# Proteome of a sorafenib-resistant Staphylococcus aureus NCTC 8325 isolate compared with its wild-type parent

Wild-type Staphylococcus aureus NCTC 8325 was serially passaged at sub-inhibitory concentrations of the kinase inhibitor sorafenib until a less susceptible isolate arose; this is the first of three independent selections. The isolate and its parent were grown identically in B medium with DMSO vehicle, and their whole-cell proteomes were compared label-free.

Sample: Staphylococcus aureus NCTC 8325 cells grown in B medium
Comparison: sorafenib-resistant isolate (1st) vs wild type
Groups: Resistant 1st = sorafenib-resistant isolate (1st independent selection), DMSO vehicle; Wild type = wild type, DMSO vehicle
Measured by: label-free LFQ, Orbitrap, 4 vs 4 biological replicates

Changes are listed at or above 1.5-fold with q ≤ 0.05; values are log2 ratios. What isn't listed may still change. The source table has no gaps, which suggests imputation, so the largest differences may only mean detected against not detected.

Of 1584 proteins tested, 20 were higher and 10 lower in “Resistant 1st” than in “Wild type”.

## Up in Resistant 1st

| Gene | Protein name | Log2 fold change | q |
| --- | --- | --- | --- |
| lrgB | Antiholin-like protein LrgB | +4.4 | 0.03 |
| arcR | HTH-type transcriptional regulator ArcR | +3.5 | 0.04 |
| SAOUHSC_02387 | NAD(P)-binding domain-containing protein | +1.1 | 0.04 |
| SAOUHSC_02298 | RNA polymerase sigma factor | +0.9 | 0.02 |
| SAOUHSC_02363 | Putative aldehyde dehydrogenase | +0.8 | 0.02 |
| SAOUHSC_00637 | ABC transporter domain-containing protein | +0.8 | 0.04 |
| SAOUHSC_01399 | Uncharacterized hydrolase SAOUHSC_01399 | +0.8 | 0.05 |
| gpmA | 2,3-bisphosphoglycerate-dependent phosphoglycerate mutase | +0.8 | 0.02 |
| murF | UDP-N-acetylmuramoyl-tripeptide--D-alanyl-D-alanine ligase | +0.8 | 0.02 |
| SAOUHSC_02383 | EVE domain-containing protein | +0.8 | 0.01 |
| rsbW | Serine-protein kinase RsbW | +0.8 | 0.02 |
| SAOUHSC_02370 | N-acetyltransferase domain-containing protein | +0.8 | 0.04 |
| SAOUHSC_02406 | YbbR-like domain-containing protein | +0.7 | 0.04 |
| rsbV | Anti-sigma-B factor antagonist | +0.7 | 0.05 |
| glyA | Serine hydroxymethyltransferase | +0.7 | 0.02 |
| SAOUHSC_00634 | ABC transporter, substrate-binding protein, putative | +0.7 | 0.02 |
| SAOUHSC_02372 | DUF2750 domain-containing protein | +0.7 | 0.02 |
| SAOUHSC_02409 | Arginase | +0.6 | 0.05 |
| SAOUHSC_02297 | S1 RNA binding domain protein | +0.6 | 0.03 |
| ddl | D-alanine--D-alanine ligase | +0.6 | 0.04 |

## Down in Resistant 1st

| Gene name | Name | Log2 fold change | q |
| --- | --- | --- | --- |
| mprF | Phosphatidylglycerol lysyltransferase | -3.9 | 0.0004 |
| sbi | Immunoglobulin-binding protein Sbi | -3.3 | 8e-05 |
| emp | Extracellular matrix protein-binding protein emp | -2.9 | 0.02 |
| SAOUHSC_01114 | Fibrinogen-binding protein | -2.3 | 0.03 |
| ssaA | Staphylococcal secretory antigen SsaA | -1.6 | 0.05 |
| sle1 | N-acetylmuramoyl-L-alanine amidase sle1 | -1.5 | 0.03 |
| ssaA2 | Staphylococcal secretory antigen ssaA2 | -1.4 | 0.007 |
| SAOUHSC_02979 | N-acetylmuramoyl-L-alanine amidase domain-containing protein SAOUHSC_02979 | -1.0 | 0.02 |
| SAOUHSC_02258 | Nitroreductase domain-containing protein | -1.0 | 0.02 |
| SAOUHSC_02978 | Phage infection protein, putative | -0.8 | 0.02 |

MprF is strongly lower in the isolate. This enzyme adds lysine to phosphatidylglycerol and so makes the membrane surface more positively charged. Several cell-wall-associated or secreted proteins are also reduced, including Sbi, Emp, SsaA, SsaA2 and the amidase Sle1, while the antiholin-like LrgB, the arginine-catabolism regulator ArcR and the sigma B regulators RsbV and RsbW are higher. An evolved isolate can carry several mutations, so not every change need relate to resistance.